# Drosophila melanogaster Idgf4 – Chitinase-like protein Idgf4 [Q9W303]

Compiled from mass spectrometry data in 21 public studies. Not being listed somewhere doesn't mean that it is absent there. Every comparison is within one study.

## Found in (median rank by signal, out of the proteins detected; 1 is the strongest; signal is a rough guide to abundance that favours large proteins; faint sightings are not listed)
* prepupa; rank 170 of 6900 (1 study)
* larva; rank 170 of 5100 (2 studies, 94 to 240)
* head; rank 170 of 4600 (4 studies, 130 to 250)
* trachea; rank 73 of 700 (1 study)
* female reproductive tract; rank 200 of 1700 (1 study)
* flight muscle; rank 310 of 2200 (1 study)
* testis; rank 560 of 5700 (1 study)
* whole body; rank 370 of 2500 (4 studies, 84 to 550)
* embryo; rank 530 of 1600 (1 study)
* midgut; rank 690 of 1400 (3 studies, 560 to 1100)

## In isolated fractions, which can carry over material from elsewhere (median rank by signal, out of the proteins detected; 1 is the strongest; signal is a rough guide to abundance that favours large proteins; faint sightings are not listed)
* brain, mitochondria; rank 180 of 2000 (1 study)

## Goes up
* P. entomophila infection (16 h) vs uninfected — dissected guts of adult female Drosophila melanogaster — 3.2× (n=5)
* salm knockdown vs wild type — indirect flight muscles of adult Drosophila melanogaster — 3.4× (n=2)

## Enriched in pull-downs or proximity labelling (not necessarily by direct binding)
* Sickie co-immunoprecipitation vs mCherry control — co-immunoprecipitates from Drosophila melanogaster tissue — quantified only in Sickie pull-down (n=3)
* Golgi Mgat2-TurboID vs lacZ control without TurboID — biotinylated proteins pulled down from larval hemolymph of Drosophila melanogaster expressing a biotin ligase in the fat body — 180× (n=3)
* Golgi Mgat2-TurboID vs cytosolic V5-TurboID — biotinylated proteins pulled down from larval hemolymph of Drosophila melanogaster expressing a biotin ligase in the fat body — 170× (n=3)
* ER BirA*G3-ER vs lacZ control without TurboID — biotinylated proteins pulled down from larval hemolymph of Drosophila melanogaster expressing a biotin ligase in the fat body — 110× (n=3)